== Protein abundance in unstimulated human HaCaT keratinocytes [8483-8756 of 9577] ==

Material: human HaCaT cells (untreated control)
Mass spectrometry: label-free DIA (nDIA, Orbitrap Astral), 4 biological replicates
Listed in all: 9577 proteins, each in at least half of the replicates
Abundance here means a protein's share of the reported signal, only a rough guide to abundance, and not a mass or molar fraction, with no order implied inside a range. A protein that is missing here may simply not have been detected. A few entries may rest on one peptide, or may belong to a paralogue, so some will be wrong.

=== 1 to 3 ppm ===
Beta-alanine-activating enzyme (AASDH)
ATP-binding cassette sub-family C member 10 (ABCC10)
Phospholipase ABHD3 (ABHD3)
Activin receptor type-1 (ACVR1)
Activin receptor type-2A (ACVR2A)
Probable inactive tRNA-specific adenosine deaminase-like protein 3 (ADAT3)
Uncharacterized aarF domain-containing protein kinase 2 (ADCK2)
Cytosolic carboxypeptidase 1 (AGTPBP1)
Anaphase-promoting complex subunit 13 (ANAPC13)
Ankyrin repeat domain-containing protein 36C (ANKRD36C)
Protein APCDD1 (APCDD1)
Apolipoprotein L6 (APOL6)
Amyloid protein-binding protein 2 (APPBP2)
Rho GTPase-activating protein 11A (ARHGAP11A)
Rho guanine nucleotide exchange factor 35 (ARHGEF35)
ADP-ribosylation factor-like protein 5A (ARL5A)
Polycomb group protein ASXL1 (ASXL1)
Alpha-tubulin N-acetyltransferase 1 (ATAT1)
Beclin 1-associated autophagy-related key regulator (ATG14)
Phospholipid-transporting ATPase IA (ATP8A1)
Axin-1 (AXIN1)
B9 domain-containing protein 1 (B9D1)
BBSome complex member BBS1 (BBS1)
Breast carcinoma-amplified sequence 4 (BCAS4)
BCL11 transcription factor A (BCL11A)
Bridge-like lipid transfer protein family member 1 (BLTP1)
Bone morphogenetic protein 7 (BMP7)
BTB/POZ domain-containing protein 1 (BTBD1)
Uncharacterized protein C14orf93 (C14orf93)
UPF0764 protein C16orf89 (C16orf89)
Protein C1orf43 (C1orf43)
VWFA and cache domain-containing protein 1 (CACHD1)
Voltage-dependent L-type calcium channel subunit beta-3 (CACNB3)
Caspase recruitment domain-containing protein 6 (CARD6)
Coiled-coil domain-containing protein 110 (CCDC110)
Coiled-coil domain-containing protein 28A (CCDC28A)
Cyclin-L2 (CCNL2)
Cyclin-Q (CCNQ)
Cyclin-T2 (CCNT2)
Cell cycle progression protein 1 (CCPG1)
CD320 antigen (CD320)
Cysteine-rich DPF motif domain-containing protein 1 (CDPF1)
Centrosomal protein of 120 kDa (CEP120)
Cilia- and flagella-associated protein 251 (CFAP251)
Cholinephosphotransferase 1 (CHPT1)
Carbohydrate sulfotransferase 3 (CHST3)
Cyclin-dependent kinase 2-interacting protein (CINP)
Protein CLN8 (CLN8)
Centrobin (CNTROB)
CUE domain-containing protein 1 (CUEDC1)
Cytochrome P450 27C1 (CYP27C1)
Probable ATP-dependent RNA helicase DDX43 (DDX43)
DENN domain-containing protein 2C (DENND2C)
Diacylglycerol kinase theta (DGKQ)
Deoxyribonuclease-1-like 1 (DNASE1L1)
Diphthine methyltransferase (DPH7)
Dual specificity protein phosphatase 10 (DUSP10)
Dual specificity protein phosphatase 22 (DUSP22)
Transcription factor E2F6 (E2F6)
Transcription factor E4F1 (E4F1)
EEF1A lysine methyltransferase 1 (EEF1AKMT1)
Early estrogen-induced gene 1 protein (EEIG1)
EF-hand calcium-binding domain-containing protein 7 (EFCAB7)
Endosome/lysosome-associated apoptosis and autophagy regulator 1 (ELAPOR1)
Protein phosphatase 1 regulatory subunit 29 (ELFN2)
Enkurin domain-containing protein 1 (ENKD1)
Ecto-NOX disulfide-thiol exchanger 1 (ENOX1)
Protein EOLA1 (EOLA1)
Epithelial-stromal interaction protein 1 (EPSTI1)
Exonuclease 1 (EXO1)
Fatty acid desaturase 3 (FADS3)
Protein FAM193B (FAM193B)
Protein FAM200C (FAM200C)
Extracellular serine/threonine protein kinase FAM20C (FAM20C)
Protein FAM76A (FAM76A)
E3 ubiquitin-protein ligase FANCL (FANCL)
F-BAR and double SH3 domains protein 1 (FCHSD1)
Ferry endosomal RAB5 effector complex subunit 3 (FERRY3)
Flt3-interacting zinc finger protein 1 (FIZ1)
Ribitol-5-phosphate transferase FKTN (FKTN)
Folliculin-interacting protein 1 (FNIP1)
Fos-related antigen 1 (FOSL1)
Forkhead box protein L2 (FOXL2)
Frizzled-7 (FZD7)
GRB2-associated and regulator of MAPK protein 1 (GAREM1)
Gamma-glutamylaminecyclotransferase (GGACT)
G patch domain-containing protein 3 (GPATCH3)
Vasculin (GPBP1)
Grainyhead-like protein 3 homolog (GRHL3)
Transcription factor IIIA (GTF3A)
General transcription factor 3C polypeptide 6 (GTF3C6)
Polyamine deacetylase HDAC10 (HDAC10)
Headcase protein homolog (HECA)
Homocysteine-responsive endoplasmic reticulum-resident ubiquitin-like domain member 2 protein (HERPUD2)
Holliday junction recognition protein (HJURP)
Homeobox-containing protein 1 (HMBOX1)
High mobility group nucleosome-binding domain-containing protein 4 (HMGN4)
Homeobox protein Hox-A2 (HOXA2)
Homeobox protein Hox-C10 (HOXC10)
BLOC-3 complex member HPS1 (HPS1)
BLOC-3 complex member HPS4 (HPS4)
Homologous recombination OB-fold protein (HROB)
Zinc finger protein Helios (IKZF2)
Interleukin-10 receptor subunit beta (IL10RB)
Mitochondrial inner membrane protease subunit 2 (IMMP2L)
Inhibitor of growth protein 5 (ING5)
Inositol polyphosphate multikinase (IPMK)
Inositol-pentakisphosphate 2-kinase (IPPK)
Iroquois-class homeodomain protein IRX-2 (IRX2)
Iroquois-class homeodomain protein IRX-5 (IRX5)
Kelch-like protein 18 (KLHL18)
Keratin, type II cuticular Hb4 (KRT84)
Keratinocyte-associated protein 3 (KRTCAP3)
Leucine-rich repeat-containing G-protein coupled receptor 4 (LGR4)
Protein lin-37 homolog (LIN37)
Lipoyl amidotransferase LIPT1, mitochondrial (LIPT1)
G-protein coupled receptor-associated protein LMBRD2 (LMBRD2)
Lipase maturation factor 1 (LMF1)
Protein LRATD1 (LRATD1)
Low-density lipoprotein receptor-related protein 8 (LRP8)
Volume-regulated anion channel subunit LRRC8B (LRRC8B)
Leucine zipper protein 2 (LUZP2)
Macrophage immunometabolism regulator (MACIR)
Glycoprotein endo-alpha-1,2-mannosidase-like protein (MANEAL)
Mitogen-activated protein kinase kinase kinase 1 (MAP3K1)
Mitogen-activated protein kinase 11 (MAPK11)
Membrane-bound transcription factor site-1 protease (MBTPS1)
Protein N-lysine methyltransferase METTL21A (METTL21A)
Major facilitator superfamily domain-containing protein 3 (MFSD3)
Midnolin (MIDN)
Ubiquitin carboxyl-terminal hydrolase MINDY-2 (MINDY2)
Melanoregulin (MREG)
Transcription termination factor 1, mitochondrial (MTERF1)
Phosphatidylinositol-3-phosphate phosphatase MTMR7 (MTMR7)
Myosin-15 (MYH15)
NEDD4-binding protein 2-like 2 (N4BP2L2)
Nck-associated protein 5-like (NCKAP5L)
Nuclear envelope integral membrane protein 2 (NEMP2)
Nexilin (NEXN)
Endoplasmic reticulum membrane sensor NFE2L1 (NFE2L1)
NF-kappa-B inhibitor-like protein 1 (NFKBIL1)
Ninein (NIN)
Magnesium transporter NIPA1 (NIPA1)
Normal mucosa of esophagus-specific gene 1 protein (NMES1)
Nuclear receptor-binding protein 2 (NRBP2)
Pro-neuregulin-1, membrane-bound isoform (NRG1)
Netrin-4 (NTN4)
Oncostatin-M-specific receptor subunit beta (OSMR)
Oxidoreductase-like domain-containing protein 1 (OXLD1)
Protein piccolo (PCLO)
Peroxisomal membrane protein 11C (PEX11G)
Peroxisome biogenesis factor 2 (PEX2)
Sesquipedalian-2 (PHETA2)
Protein PIGBOS1 (PIGBOS1)
Phosphatidylinositol N-acetylglucosaminyltransferase subunit H (PIGH)
GPI alpha-1,4-mannosyltransferase I, catalytic subunit (PIGM)
Membrane-associated phosphatidylinositol transfer protein 3 (PITPNM3)
Pleckstrin homology domain-containing family A member 3 (PLEKHA3)
Pleckstrin homology domain-containing family G member 1 (PLEKHG1)
Plexin-A3 (PLXNA3)
POC1 centriolar protein homolog B (POC1B)
DNA polymerase eta (POLH)
DNA polymerase lambda (POLL)
DNA-directed DNA/RNA polymerase mu (POLM)
Protein-serine O-palmitoleoyltransferase porcupine (PORCN)
POTE ankyrin domain family member F (POTEF)
Protein phosphatase 1 regulatory subunit 12B (PPP1R12B)
Serine/threonine-protein phosphatase 4 regulatory subunit 4 (PPP4R4)
PRAME family member 17 (PRAMEF17)
PR domain-containing protein 11 (PRDM11)
Protein tyrosine phosphatase type IVA 1 (PTP4A1)
Pituitary tumor-transforming gene 1 protein-interacting protein (PTTG1IP)
R3H domain-containing protein 4 (R3HDM4)
Ras-related protein Rab-26 (RAB26)
Helicase ARIP4 (RAD54L2)
Retinol dehydrogenase 12 (RDH12)
Retroelement silencing factor 1 (RESF1)
RE1-silencing transcription factor (REST)
Reticulophagy regulator 1 (RETREG1)
RNA exonuclease 1 homolog (REXO1)
Rho-related GTP-binding protein RhoF (RHOF)
E3 ubiquitin-protein ligase RLIM (RLIM)
E3 ubiquitin-protein ligase RNF216 (RNF216)
E3 ubiquitin-protein ligase RNF26 (RNF26)
E3 ubiquitin-protein ligase RNF6 (RNF6)
RING-box protein 2 (RNF7)
E3 ubiquitin-protein ligase RNFT2 (RNFT2)
Renalase (RNLS)
RWD domain-containing protein 3 (RWDD3)
Ribitol-5-phosphate xylosyltransferase 1 (RXYLT1)
Sphingosine 1-phosphate receptor 5 (S1PR5)
Protein Smaug homolog 1 (SAMD4A)
Sphingomyelin synthase-related protein 1 (SAMD8)
Sodium channel and clathrin linker 1 (SCLT1)
Semaphorin-4C (SEMA4C)
Semaphorin-5B (SEMA5B)
Sentrin-specific protease 5 (SENP5)
Sentrin-specific protease 6 (SENP6)
Protein SERAC1 (SERAC1)
Serine incorporator 5 (SERINC5)
Vesicle transport protein SFT2A (SFT2D1)
Serine/threonine-protein kinase Sgk3 (SGK3)
SH2 domain-containing adapter protein B (SHB)
Reduced folate transporter (SLC19A1)
Thiamine transporter 1 (SLC19A2)
Solute carrier family 35 member C2 (SLC35C2)
Sodium/hydrogen exchanger 7 (SLC9A7)
Solute carrier organic anion transporter family member 4A1 (SLCO4A1)
SMC5-SMC6 complex localization factor protein 2 (SLF2)
Structure-specific endonuclease subunit SLX4 (SLX4)
Small cell adhesion glycoprotein (SMAGP)
Small integral membrane protein 13 (SMIM13)
snRNA-activating protein complex subunit 2 (SNAPC2)
U11/U12 small nuclear ribonucleoprotein 48 kDa protein (SNRNP48)
Sorting nexin-16 (SNX16)
Suppressor of cytokine signaling 2 (SOCS2)
Transcription factor Sp6 (SP6)
DNA-dependent metalloprotease SPRTN (SPRTN)
Single-stranded DNA-binding protein 4 (SSBP4)
Alpha-N-acetyl-neuraminyl-2,3-beta-galactosyl-1,3-N-acetyl-galactosaminide alpha-2,6-sialyltransferase (ST6GALNAC4)
Serine/threonine-protein kinase 16 (STK16)
SUN domain-containing ossification factor (SUCO)
TATA box-binding protein-associated factor RNA polymerase I subunit A (TAF1A)
TATA box-binding protein-associated factor RNA polymerase I subunit B (TAF1B)
TBC1 domain family member 12 (TBC1D12)
TBC1 domain family member 16 (TBC1D16)
Transcription factor E2-alpha (TCF3)
Testis development-related protein (TDRP)
AP-4 complex accessory subunit Tepsin (TEPSIN)
Dual specificity testis-specific protein kinase 2 (TESK2)
THAP domain-containing protein 7 (THAP7)
Treslin (TICRR)
TRAF-interacting protein with FHA domain-containing protein A (TIFA)
Mitochondrial import inner membrane translocase subunit Tim17-A (TIMM17A)
Transmembrane protein 101 (TMEM101)
Transmembrane protein 120B (TMEM120B)
E3 ubiquitin-protein ligase TM129 (TMEM129)
BOS complex subunit TMEM147 (TMEM147)
Transmembrane protein 161B (TMEM161B)
Transmembrane protein 268 (TMEM268)
TNFAIP3-interacting protein 2 (TNIP2)
Two pore channel protein 2 (TPCN2)
Tetratricopeptide repeat protein 8 (TTC8)
Thioredoxin domain-containing protein 11 (TXNDC11)
NEDD8-conjugating enzyme UBE2F (UBE2F)
E3 ubiquitin-protein ligase E3D (UBE3D)
Serine/threonine-protein kinase ULK1 (ULK1)
Protein unc-13 homolog B (UNC13B)
Ubiquitin carboxyl-terminal hydrolase 30 (USP30)
Ubiquitin carboxyl-terminal hydrolase 9Y (USP9Y)
UV-stimulated scaffold protein A (UVSSA)
Proto-oncogene vav (VAV1)
Transcription cofactor vestigial-like protein 1 (VGLL1)
von Hippel-Lindau disease tumor suppressor (VHL)
Villin-like protein (VILL)
Vitamin K epoxide reductase complex subunit 1 (VKORC1)
WD repeat-containing protein 53 (WDR53)
WD repeat domain phosphoinositide-interacting protein 1 (WIPI1)
Carbohydrate deacetylase (YDJC)
Probable splicing factor YJU2B (YJU2B)
Zinc finger BED domain-containing protein 6 (ZBED6)
Zinc finger and BTB domain-containing protein 5 (ZBTB5)
Zinc finger and BTB domain-containing protein 9 (ZBTB9)
Zinc finger CCHC domain-containing protein 14 (ZCCHC14)
Palmitoyltransferase ZDHHC18 (ZDHHC18)
Zinc finger protein 195 (ZNF195)
Zinc finger protein 407 (ZNF407)
Zinc finger protein 488 (ZNF488)
Zinc finger protein 526 (ZNF526)
Zinc finger protein 532 (ZNF532)
Zinc finger protein 611 (ZNF611)
Zinc finger protein 646 (ZNF646)
Zinc finger protein 823 (ZNF823)
Zinc finger protein 827 (ZNF827)